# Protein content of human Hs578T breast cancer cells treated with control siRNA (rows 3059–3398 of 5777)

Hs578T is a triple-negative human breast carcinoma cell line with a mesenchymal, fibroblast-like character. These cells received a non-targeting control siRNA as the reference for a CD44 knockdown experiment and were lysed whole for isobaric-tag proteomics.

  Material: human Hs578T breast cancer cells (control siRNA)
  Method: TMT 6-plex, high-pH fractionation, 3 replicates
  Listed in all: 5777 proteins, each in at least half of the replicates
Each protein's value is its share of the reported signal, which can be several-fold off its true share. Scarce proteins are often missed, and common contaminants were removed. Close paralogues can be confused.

3059. SIRPA – Tyrosine-protein phosphatase non-receptor type substrate 1 — 42 ppm
3060. APRT – Adenine phosphoribosyltransferase — 42 ppm
3061. MTAP – S-methyl-5'-thioadenosine phosphorylase — 42 ppm
3062. ELP1 – Elongator complex protein 1 — 42 ppm
3063. CSTF1 – Cleavage stimulation factor subunit 1 — 42 ppm
3064. DNAJB2 – DnaJ homolog subfamily B member 2 — 42 ppm
3065. ARHGEF18 – Rho guanine nucleotide exchange factor 18 — 42 ppm
3066. FGF2 – Fibroblast growth factor 2 — 42 ppm
3067. CASK – Peripheral plasma membrane protein CASK — 42 ppm
3068. H2AC7 – Histone H2A type 1-D — 42 ppm
3069. PLCG1 – 1-phosphatidylinositol 4,5-bisphosphate phosphodiesterase gamma-1 — 42 ppm
3070. GM2A – Ganglioside GM2 activator — 42 ppm
3071. TTC17 – Tetratricopeptide repeat protein 17 — 42 ppm
3072. SF3B4 – Splicing factor 3B subunit 4 — 42 ppm
3073. PEX3 – Peroxisomal biogenesis factor 3 — 42 ppm
3074. CAV2 – Caveolin-2 — 42 ppm
3075. ABCC4 – ATP-binding cassette sub-family C member 4 — 42 ppm
3076. UBE2D3 – Ubiquitin-conjugating enzyme E2 D3 — 42 ppm
3077. DCBLD2 – Discoidin, CUB and LCCL domain-containing protein 2 — 41 ppm
3078. TRMT6 – tRNA (adenine(58)-N(1))-methyltransferase non-catalytic subunit TRM6 — 41 ppm
3079. IRF2BPL – Probable E3 ubiquitin-protein ligase IRF2BPL — 41 ppm
3080. NUP58 – Nucleoporin p58/p45 — 41 ppm
3081. ARMT1 – Damage-control phosphatase ARMT1 — 41 ppm
3082. UBE4B – Ubiquitin conjugation factor E4 B — 41 ppm
3083. ITPRIP – Inositol 1,4,5-trisphosphate receptor-interacting protein — 41 ppm
3084. MAFF – Transcription factor MafF — 41 ppm
3085. TP53 – Cellular tumor antigen p53 — 41 ppm
3086. RBM3 – RNA-binding protein 3 — 41 ppm
3087. ARFIP1 – Arfaptin-1 — 41 ppm
3088. SERINC3 – Serine incorporator 3 — 41 ppm
3089. TRMT2A – tRNA (uracil-5-)-methyltransferase homolog A — 41 ppm
3090. MPV17 – Protein Mpv17 — 41 ppm
3091. POTEF – POTE ankyrin domain family member F — 41 ppm
3092. CTSC – Dipeptidyl peptidase 1 — 41 ppm
3093. NHP2 – H/ACA ribonucleoprotein complex subunit 2 — 41 ppm
3094. SLC20A2 – Sodium-dependent phosphate transporter 2 — 41 ppm
3095. FHIP2A – FHF complex subunit HOOK interacting protein 2A — 41 ppm
3096. CPSF3 – Cleavage and polyadenylation specificity factor subunit 3 — 41 ppm
3097. TPBG – Trophoblast glycoprotein — 41 ppm
3098. CSNK1A1 – Casein kinase I isoform alpha — 41 ppm
3099. ST7 – Suppressor of tumorigenicity 7 protein — 41 ppm
3100. EFR3A – Protein EFR3 homolog A — 41 ppm
3101. MRPL28 – Large ribosomal subunit protein bL28m — 41 ppm
3102. CDK6 – Cyclin-dependent kinase 6 — 41 ppm
3103. USP4 – Ubiquitin carboxyl-terminal hydrolase 4 — 41 ppm
3104. RBCK1 – RanBP-type and C3HC4-type zinc finger-containing protein 1 — 41 ppm
3105. CCDC93 – Coiled-coil domain-containing protein 93 — 41 ppm
3106. POLR2G – DNA-directed RNA polymerase II subunit RPB7 — 41 ppm
3107. CFAP20 – Cilia- and flagella-associated protein 20 — 41 ppm
3108. WDR44 – WD repeat-containing protein 44 — 41 ppm
3109. YBX3 – Y-box-binding protein 3 — 41 ppm
3110. OPTN – Optineurin — 41 ppm
3111. USP24 – Ubiquitin carboxyl-terminal hydrolase 24 — 41 ppm
3112. HECTD1 – E3 ubiquitin-protein ligase HECTD1 — 40 ppm
3113. GPR108 – Protein GPR108 — 40 ppm
3114. MICU1 – Calcium uptake protein 1, mitochondrial — 40 ppm
3115. PRMT3 – Protein arginine N-methyltransferase 3 — 40 ppm
3116. PDCL3 – Phosducin-like protein 3 — 40 ppm
3117. LLGL1 – Lethal(2) giant larvae protein homolog 1 — 40 ppm
3118. RRP8 – Ribosomal RNA-processing protein 8 — 40 ppm
3119. PTPRM – Receptor-type tyrosine-protein phosphatase mu — 40 ppm
3120. CRIM1 – Cysteine-rich motor neuron 1 protein — 40 ppm
3121. MAP4K5 – Mitogen-activated protein kinase kinase kinase kinase 5 — 40 ppm
3122. MRPS10 – Small ribosomal subunit protein uS10m — 40 ppm
3123. DOCK6 – Dedicator of cytokinesis protein 6 — 40 ppm
3124. NAXE – NAD(P)H-hydrate epimerase — 40 ppm
3125. SPECC1 – Cytospin-B — 40 ppm
3126. SH3BGRL3 – SH3 domain-binding glutamic acid-rich-like protein 3 — 40 ppm
3127. RFT1 – Man(5)GlcNAc(2)-PP-dolichol translocation protein RFT1 — 40 ppm
3128. NUDT19 – Acyl-coenzyme A diphosphatase NUDT19 — 40 ppm
3129. CPNE2 – Copine-2 — 40 ppm
3130. PDXK – Pyridoxal kinase — 40 ppm
3131. SEC24B – Protein transport protein Sec24B — 40 ppm
3132. STAT3 – Signal transducer and activator of transcription 3 — 40 ppm
3133. FAS – Tumor necrosis factor receptor superfamily member 6 — 40 ppm
3134. ASAP2 – Arf-GAP with SH3 domain, ANK repeat and PH domain-containing protein 2 — 40 ppm
3135. GMPR2 – GMP reductase — 40 ppm
3136. GTF3C4 – General transcription factor 3C polypeptide 4 — 40 ppm
3137. PPP5C – Serine/threonine-protein phosphatase 5 — 40 ppm
3138. TRIM26 – Tripartite motif-containing protein 26 — 40 ppm
3139. LPCAT4 – Lysophospholipid acyltransferase LPCAT4 — 40 ppm
3140. OTULIN – Ubiquitin thioesterase otulin — 40 ppm
3141. RRM2 – Ribonucleoside-diphosphate reductase subunit M2 — 40 ppm
3142. MRPS17 – 28S ribosomal protein S17, mitochondrial — 40 ppm
3143. SH3BGRL – Adapter SH3BGRL — 40 ppm
3144. PALS2 – Protein PALS2 — 40 ppm
3145. SEPTIN8 – Septin-8 — 40 ppm
3146. RBM27 – RNA-binding protein 27 — 40 ppm
3147. SEMA3C – Semaphorin-3C — 40 ppm
3148. PAF1 – RNA polymerase II-associated factor 1 homolog — 40 ppm
3149. NTPCR – Cancer-related nucleoside-triphosphatase — 40 ppm
3150. WLS – Protein wntless homolog — 40 ppm
3151. MRPL20 – Large ribosomal subunit protein bL20m — 40 ppm
3152. RETREG3 – Reticulophagy regulator 3 — 40 ppm
3153. SLC44A2 – Choline transporter-like protein 2 — 40 ppm
3154. SPRYD7 – SPRY domain-containing protein 7 — 40 ppm
3155. WDR48 – WD repeat-containing protein 48 — 40 ppm
3156. PLAU – Urokinase-type plasminogen activator — 39 ppm
3157. EPN2 – Epsin-2 — 39 ppm
3158. ARL1 – ADP-ribosylation factor-like protein 1 — 39 ppm
3159. LACTB2 – Endoribonuclease LACTB2 — 39 ppm
3160. MAEA – E3 ubiquitin-protein transferase MAEA — 39 ppm
3161. TXNDC9 – Thioredoxin domain-containing protein 9 — 39 ppm
3162. SNX16 – Sorting nexin-16 — 39 ppm
3163. SGCD – Delta-sarcoglycan — 39 ppm
3164. IMPDH1 – Inosine-5'-monophosphate dehydrogenase 1 — 39 ppm
3165. MTG1 – Mitochondrial ribosome-associated GTPase 1 — 39 ppm
3166. OSTM1 – Osteopetrosis-associated transmembrane protein 1 — 39 ppm
3167. UBA7 – Ubiquitin-like modifier-activating enzyme 7 — 39 ppm
3168. JAGN1 – Protein jagunal homolog 1 — 39 ppm
3169. PTDSS2 – Phosphatidylserine synthase 2 — 39 ppm
3170. GIT2 – ARF GTPase-activating protein GIT2 — 39 ppm
3171. AP1S1 – AP-1 complex subunit sigma-1A — 39 ppm
3172. GRIPAP1 – GRIP1-associated protein 1 — 39 ppm
3173. PKN1 – Serine/threonine-protein kinase N1 — 39 ppm
3174. UTP25 – U3 small nucleolar RNA-associated protein 25 homolog — 39 ppm
3175. CNOT3 – CCR4-NOT transcription complex subunit 3 — 39 ppm
3176. SERPINB8 – Serpin B8 — 39 ppm
3177. ZNF330 – Zinc finger protein 330 — 39 ppm
3178. TPRG1L – Tumor protein p63-regulated gene 1-like protein — 39 ppm
3179. AIFM2 – Ferroptosis suppressor protein 1 — 39 ppm
3180. UBXN7 – UBX domain-containing protein 7 — 39 ppm
3181. STK3 – Serine/threonine-protein kinase 3 — 39 ppm
3182. SLC12A6 – Solute carrier family 12 member 6 — 39 ppm
3183. ARMC8 – Armadillo repeat-containing protein 8 — 39 ppm
3184. SEC16A – Protein transport protein Sec16A — 39 ppm
3185. SPATA20 – Spermatogenesis-associated protein 20 — 39 ppm
3186. ATPAF1 – ATP synthase mitochondrial F1 complex assembly factor 1 — 39 ppm
3187. CCNT1 – Cyclin-T1 — 39 ppm
3188. PPP1R2 – Protein phosphatase inhibitor 2 — 39 ppm
3189. MPG – DNA-3-methyladenine glycosylase — 39 ppm
3190. EML3 – Echinoderm microtubule-associated protein-like 3 — 39 ppm
3191. XPNPEP3 – Xaa-Pro aminopeptidase 3 — 39 ppm
3192. TAMM41 – Phosphatidate cytidylyltransferase, mitochondrial — 39 ppm
3193. ANO6 – Anoctamin-6 — 39 ppm
3194. PRPF38A – Pre-mRNA-splicing factor 38A — 39 ppm
3195. TMEM201 – Transmembrane protein 201 — 39 ppm
3196. PNPLA2 – Patatin-like phospholipase domain-containing protein 2 — 38 ppm
3197. SPAG1 – Sperm-associated antigen 1 — 38 ppm
3198. VPS28 – Vacuolar protein sorting-associated protein 28 homolog — 38 ppm
3199. PNISR – Arginine/serine-rich protein PNISR — 38 ppm
3200. SP1 – Transcription factor Sp1 — 38 ppm
3201. ITM2B – Integral membrane protein 2B — 38 ppm
3202. NOP53 – Ribosome biogenesis protein NOP53 — 38 ppm
3203. PPP2R5E – Serine/threonine-protein phosphatase 2A 56 kDa regulatory subunit epsilon isoform — 38 ppm
3204. FIS1 – Mitochondrial fission 1 protein — 38 ppm
3205. CACNA2D1 – Voltage-dependent calcium channel subunit alpha-2/delta-1 — 38 ppm
3206. FAM136A – Protein FAM136A — 38 ppm
3207. SLC12A9 – Solute carrier family 12 member 9 — 38 ppm
3208. PPP1R12C – Protein phosphatase 1 regulatory subunit 12C — 38 ppm
3209. PPFIA1 – Liprin-alpha-1 — 38 ppm
3210. GATA6 – Transcription factor GATA-6 — 38 ppm
3211. INPPL1 – Phosphatidylinositol 3,4,5-trisphosphate 5-phosphatase 2 — 38 ppm
3212. RTN4IP1 – NAD(P)H oxidoreductase RTN4IP1, mitochondrial — 38 ppm
3213. STIM2 – Stromal interaction molecule 2 — 38 ppm
3214. STRN4 – Striatin-4 — 38 ppm
3215. ZFP91 – E3 ubiquitin-protein ligase ZFP91 — 38 ppm
3216. COL16A1 – Collagen alpha-1(XVI) chain — 38 ppm
3217. GTF2B – Transcription initiation factor IIB — 38 ppm
3218. POMGNT1 – Protein O-linked-mannose beta-1,2-N-acetylglucosaminyltransferase 1 — 38 ppm
3219. NOTCH3 – Neurogenic locus notch homolog protein 3 — 38 ppm
3220. MRPS2 – Small ribosomal subunit protein uS2m — 38 ppm
3221. NDC80 – Kinetochore protein NDC80 homolog — 38 ppm
3222. PITPNA – Phosphatidylinositol transfer protein alpha isoform — 38 ppm
3223. PANX1 – Pannexin-1 — 38 ppm
3224. SCAF8 – SR-related and CTD-associated factor 8 — 38 ppm
3225. ERG28 – Ergosterol biosynthetic protein 28 homolog — 38 ppm
3226. DAZAP1 – DAZ-associated protein 1 — 38 ppm
3227. GNE – Bifunctional UDP-N-acetylglucosamine 2-epimerase/N-acetylmannosamine kinase — 38 ppm
3228. PNPLA8 – Calcium-independent phospholipase A2-gamma — 38 ppm
3229. CCDC71L – Coiled-coil domain-containing protein 71L — 37 ppm
3230. EIF2D – Eukaryotic translation initiation factor 2D — 37 ppm
3231. RNF40 – E3 ubiquitin-protein ligase BRE1B — 37 ppm
3232. PPM1F – Protein phosphatase 1F — 37 ppm
3233. NLRX1 – NLR family member X1 — 37 ppm
3234. COX14 – Cytochrome c oxidase assembly protein COX14 — 37 ppm
3235. NCS1 – Neuronal calcium sensor 1 — 37 ppm
3236. GTF3C2 – General transcription factor 3C polypeptide 2 — 37 ppm
3237. AARSD1 – Alanyl-tRNA editing protein Aarsd1 — 37 ppm
3238. PRKCI – Protein kinase C iota type — 37 ppm
3239. SERINC1 – Serine incorporator 1 — 37 ppm
3240. DDX52 – Probable ATP-dependent RNA helicase DDX52 — 37 ppm
3241. C1GALT1 – Glycoprotein-N-acetylgalactosamine 3-beta-galactosyltransferase 1 — 37 ppm
3242. AFG2B – ATPase family gene 2 protein homolog B — 37 ppm
3243. BPTF – Nucleosome-remodeling factor subunit BPTF — 37 ppm
3244. SMTN – Smoothelin — 37 ppm
3245. LMOD1 – Leiomodin-1 — 37 ppm
3246. C16orf62 – UPF0505 protein C16orf62 — 37 ppm
3247. RABEP1 – Rab GTPase-binding effector protein 1 — 37 ppm
3248. FSAF1 – 40S small subunit processome assembly factor 1 — 37 ppm
3249. NDUFA6 – NADH dehydrogenase [ubiquinone] 1 alpha subcomplex subunit 6 — 37 ppm
3250. CEP55 – Centrosomal protein of 55 kDa — 37 ppm
3251. EXOC3 – Exocyst complex component 3 — 37 ppm
3252. TPST1 – Protein-tyrosine sulfotransferase 1 — 37 ppm
3253. SH3BP1 – SH3 domain-binding protein 1 — 37 ppm
3254. STX18 – Syntaxin-18 — 37 ppm
3255. SHARPIN – Sharpin — 37 ppm
3256. POLR1C – DNA-directed RNA polymerases I and III subunit RPAC1 — 37 ppm
3257. UBASH3B – Ubiquitin-associated and SH3 domain-containing protein B — 37 ppm
3258. ATP5MJ – ATP synthase F(0) complex subunit j, mitochondrial — 37 ppm
3259. TOX4 – TOX high mobility group box family member 4 — 37 ppm
3260. MRPL53 – Large ribosomal subunit protein mL53 — 37 ppm
3261. SEL1L3 – Protein sel-1 homolog 3 — 37 ppm
3262. DAXX – Death domain-associated protein 6 — 37 ppm
3263. EEFSEC – Selenocysteine-specific elongation factor — 37 ppm
3264. NUF2 – Kinetochore protein Nuf2 — 37 ppm
3265. EXOSC5 – Exosome complex component RRP46 — 37 ppm
3266. YIF1B – Protein YIF1B — 37 ppm
3267. PTP4A2 – Protein tyrosine phosphatase type IVA 2 — 37 ppm
3268. TATDN1 – Putative deoxyribonuclease TATDN1 — 37 ppm
3269. RPS6KA3 – Ribosomal protein S6 kinase alpha-3 — 37 ppm
3270. ACSF2 – Medium-chain acyl-CoA ligase ACSF2, mitochondrial — 37 ppm
3271. CA12 – Carbonic anhydrase 12 — 37 ppm
3272. HLTF – Helicase-like transcription factor — 37 ppm
3273. KIF1B – Kinesin-like protein KIF1B — 36 ppm
3274. MIEF1 – Mitochondrial dynamics protein MID51 — 36 ppm
3275. RINT1 – RAD50-interacting protein 1 — 36 ppm
3276. MT-ATP6 – ATP synthase F(0) complex subunit a — 36 ppm
3277. MRPS24 – Small ribosomal subunit protein uS3m — 36 ppm
3278. CMC2 – COX assembly mitochondrial protein 2 homolog — 36 ppm
3279. HS2ST1 – Heparan sulfate 2-O-sulfotransferase 1 — 36 ppm
3280. ARPC5L – Actin-related protein 2/3 complex subunit 5-like protein — 36 ppm
3281. MAD2L1 – Mitotic spindle assembly checkpoint protein MAD2A — 36 ppm
3282. CNOT10 – CCR4-NOT transcription complex subunit 10 — 36 ppm
3283. NME1 – Nucleoside diphosphate kinase A — 36 ppm
3284. GAK – Cyclin-G-associated kinase — 36 ppm
3285. SLC26A6 – Solute carrier family 26 member 6 — 36 ppm
3286. TMEM119 – Transmembrane protein 119 — 36 ppm
3287. FOSL1 – Fos-related antigen 1 — 36 ppm
3288. GATB – Glutamyl-tRNA(Gln) amidotransferase subunit B, mitochondrial — 36 ppm
3289. CHID1 – Chitinase domain-containing protein 1 — 36 ppm
3290. DDT – D-dopachrome decarboxylase — 36 ppm
3291. PCYT2 – Ethanolamine-phosphate cytidylyltransferase — 36 ppm
3292. CBL – E3 ubiquitin-protein ligase CBL — 36 ppm
3293. USP16 – Ubiquitin carboxyl-terminal hydrolase 16 — 36 ppm
3294. BLMH – Bleomycin hydrolase — 36 ppm
3295. MRPS11 – Small ribosomal subunit protein uS11m — 36 ppm
3296. BCAT1 – Branched-chain-amino-acid aminotransferase, cytosolic — 36 ppm
3297. ARL2 – ADP-ribosylation factor-like protein 2 — 36 ppm
3298. PTRHD1 – Putative peptidyl-tRNA hydrolase PTRHD1 — 36 ppm
3299. MRPL34 – Ribosomal protein L34 — 36 ppm
3300. ACTBL2 – Beta-actin-like protein 2 — 36 ppm
3301. ATP11B – Phospholipid-transporting ATPase IF — 36 ppm
3302. USP19 – Ubiquitin carboxyl-terminal hydrolase 19 — 36 ppm
3303. H2AX – Histone H2AX — 36 ppm
3304. DDX41 – Probable ATP-dependent RNA helicase DDX41 — 36 ppm
3305. BNIP3L – BCL2/adenovirus E1B 19 kDa protein-interacting protein 3-like — 36 ppm
3306. CHMP1B – Charged multivesicular body protein 1b — 36 ppm
3307. IFI30 – Gamma-interferon-inducible lysosomal thiol reductase — 36 ppm
3308. ARID4B – AT-rich interactive domain-containing protein 4B — 36 ppm
3309. PLSCR3 – Phospholipid scramblase 3 — 36 ppm
3310. TXLNG – Gamma-taxilin — 36 ppm
3311. ENY2 – Transcription and mRNA export factor ENY2 — 36 ppm
3312. SOS1 – Son of sevenless homolog 1 — 36 ppm
3313. MCTS1 – Malignant T-cell-amplified sequence 1 — 36 ppm
3314. ERCC2 – General transcription and DNA repair factor IIH helicase subunit XPD — 36 ppm
3315. MGAT4B – Alpha-1,3-mannosyl-glycoprotein 4-beta-N-acetylglucosaminyltransferase B — 36 ppm
3316. ARMC6 – Armadillo repeat-containing protein 6 — 35 ppm
3317. TRAPPC8 – Trafficking protein particle complex subunit 8 — 35 ppm
3318. ITCH – E3 ubiquitin-protein ligase Itchy homolog — 35 ppm
3319. MAPKAPK2 – MAP kinase-activated protein kinase 2 — 35 ppm
3320. IQSEC1 – IQ motif and SEC7 domain-containing protein 1 — 35 ppm
3321. FAM8A1 – Protein FAM8A1 — 35 ppm
3322. NIP7 – 60S ribosome subunit biogenesis protein NIP7 homolog — 35 ppm
3323. ARL4C – ADP-ribosylation factor-like protein 4C — 35 ppm
3324. CDK12 – Cyclin-dependent kinase 12 — 35 ppm
3325. PTPN9 – Tyrosine-protein phosphatase non-receptor type 9 — 35 ppm
3326. WDR6 – WD repeat-containing protein 6 — 35 ppm
3327. BTF3L4 – Transcription factor BTF3 homolog 4 — 35 ppm
3328. PEX11B – Peroxisomal membrane protein 11B — 35 ppm
3329. SNRPC – U1 small nuclear ribonucleoprotein C — 35 ppm
3330. RSRC1 – Serine/Arginine-related protein 53 — 35 ppm
3331. KIFBP – KIF-binding protein — 35 ppm
3332. MTPAP – Poly(A) RNA polymerase, mitochondrial — 35 ppm
3333. NOL8 – Nucleolar protein 8 — 35 ppm
3334. ARHGAP17 – Rho GTPase-activating protein 17 — 35 ppm
3335. TGFB1 – Transforming growth factor beta-1 proprotein — 35 ppm
3336. PSMB8 – Proteasome subunit beta type-8 — 35 ppm
3337. CD58 – Lymphocyte function-associated antigen 3 — 35 ppm
3338. TMUB2 – Transmembrane and ubiquitin-like domain-containing protein 2 — 35 ppm
3339. MTX3 – Metaxin-3 — 35 ppm
3340. SNX12 – Sorting nexin-12 — 35 ppm
3341. C17orf75 – Protein Njmu-R1 — 35 ppm
3342. YTHDF2 – YTH domain-containing family protein 2 — 35 ppm
3343. ELP3 – Elongator complex protein 3 — 35 ppm
3344. NUMB – Protein numb homolog — 35 ppm
3345. SCARF2 – Scavenger receptor class F member 2 — 35 ppm
3346. EMC6 – ER membrane protein complex subunit 6 — 35 ppm
3347. PSMB6 – Proteasome subunit beta type-6 — 35 ppm
3348. DOP1B – Protein DOP1B — 35 ppm
3349. PKN2 – Serine/threonine-protein kinase N2 — 35 ppm
3350. STAG2 – Cohesin subunit SA-2 — 35 ppm
3351. PYCR3 – Pyrroline-5-carboxylate reductase 3 — 35 ppm
3352. PLPBP – Pyridoxal phosphate homeostasis protein — 35 ppm
3353. VIMP – Selenoprotein S — 35 ppm
3354. MGLL – Monoglyceride lipase — 35 ppm
3355. WDR55 – WD repeat-containing protein 55 — 35 ppm
3356. BIN1 – Myc box-dependent-interacting protein 1 — 35 ppm
3357. DHRS4 – Dehydrogenase/reductase SDR family member 4 — 34 ppm
3358. AASS – Alpha-aminoadipic semialdehyde synthase, mitochondrial — 34 ppm
3359. RELCH – RAB11-binding protein RELCH — 34 ppm
3360. APOBEC3G – DNA dC->dU-editing enzyme APOBEC-3G — 34 ppm
3361. F5H5P2 – 2-oxoisovalerate dehydrogenase subunit alpha — 34 ppm
3362. ATG7 – Ubiquitin-like modifier-activating enzyme ATG7 — 34 ppm
3363. RBM45 – RNA-binding protein 45 — 34 ppm
3364. RIOK3 – Serine/threonine-protein kinase RIO3 — 34 ppm
3365. COA6 – Cytochrome c oxidase assembly factor 6 homolog — 34 ppm
3366. UBR2 – E3 ubiquitin-protein ligase UBR2 — 34 ppm
3367. MAP3K20 – Mitogen-activated protein kinase kinase kinase 20 — 34 ppm
3368. UBE2Z – Ubiquitin-conjugating enzyme E2 Z — 34 ppm
3369. UBA5 – Ubiquitin-like modifier-activating enzyme 5 — 34 ppm
3370. NRM – Nurim — 34 ppm
3371. PIEZO2 – Piezo-type mechanosensitive ion channel component 2 — 34 ppm
3372. LRRC57 – Leucine-rich repeat-containing protein 57 — 34 ppm
3373. WDR26 – WD repeat-containing protein 26 — 34 ppm
3374. KDM2A – Lysine-specific demethylase 2A — 34 ppm
3375. TRMT1 – tRNA (guanine(26)-N(2))-dimethyltransferase — 34 ppm
3376. DCPS – m7GpppX diphosphatase — 34 ppm
3377. ZDHHC5 – Palmitoyltransferase ZDHHC5 — 34 ppm
3378. DCTD – Deoxycytidylate deaminase — 34 ppm
3379. MRPS18B – Small ribosomal subunit protein mS40 — 34 ppm
3380. CTTNBP2NL – CTTNBP2 N-terminal-like protein — 34 ppm
3381. SMC6 – Structural maintenance of chromosomes protein 6 — 34 ppm
3382. NSUN4 – 5-cytosine rRNA methyltransferase NSUN4 — 34 ppm
3383. ATP6V0C – V-type proton ATPase 16 kDa proteolipid subunit c — 34 ppm
3384. SLC44A1 – Choline transporter-like protein 1 — 34 ppm
3385. SLC9A7 – Sodium/hydrogen exchanger 7 — 34 ppm
3386. TIMM8B – Mitochondrial import inner membrane translocase subunit Tim8 B — 34 ppm
3387. EXOC6B – Exocyst complex component 6B — 34 ppm
3388. PUS7 – Pseudouridylate synthase 7 homolog — 34 ppm
3389. IFIT5 – Interferon-induced protein with tetratricopeptide repeats 5 — 34 ppm
3390. ASH2L – Set1/Ash2 histone methyltransferase complex subunit ASH2 — 34 ppm
3391. LENG8 – Leukocyte receptor cluster member 8 — 34 ppm
3392. FRMD6 – FERM domain-containing protein 6 — 34 ppm
3393. NLE1 – Notchless protein homolog 1 — 34 ppm
3394. C1orf52 – UPF0690 protein C1orf52 — 34 ppm
3395. MRPL16 – Large ribosomal subunit protein uL16m — 34 ppm
3396. KNTC1 – Kinetochore-associated protein 1 — 34 ppm
3397. BCAR3 – Breast cancer anti-estrogen resistance protein 3 — 34 ppm
3398. RPUSD3 – Mitochondrial mRNA pseudouridine synthase RPUSD3 — 34 ppm